Title: Hyperoxia versus room air in lungs of saline-treated female C3H/HeN mice

Female C3H/HeN mice were injected with saline and then kept either in room air or in more than 95% oxygen. Their lungs were then analysed by untargeted HILIC LC-MS. Breathing near-pure oxygen for several days generates excess reactive oxygen species and progressively injures the mouse lung.

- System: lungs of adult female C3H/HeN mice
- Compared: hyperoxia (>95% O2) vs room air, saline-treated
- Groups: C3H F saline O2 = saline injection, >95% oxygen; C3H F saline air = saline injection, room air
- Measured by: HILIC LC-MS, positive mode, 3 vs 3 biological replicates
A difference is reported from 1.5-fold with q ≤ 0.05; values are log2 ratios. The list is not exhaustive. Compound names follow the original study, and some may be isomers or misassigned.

Of 77 compounds tested, 2 were higher and 2 lower in “C3H F saline O2” than in “C3H F saline air”.

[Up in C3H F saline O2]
1-Methylhistidine: +1.0, 3/3 agree; Pantothenic acid: +0.9, 3/3 agree.

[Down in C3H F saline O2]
Phenylethylamine: -3.3, 3/3 agree; N-Acetylaspartic acid: -0.9, 3/3 agree.

Phenylethylamine drops sharply and is also low in the other oxygen-exposed groups of both strains. 1-Methylhistidine rises more modestly, and this too is seen across hyperoxic groups.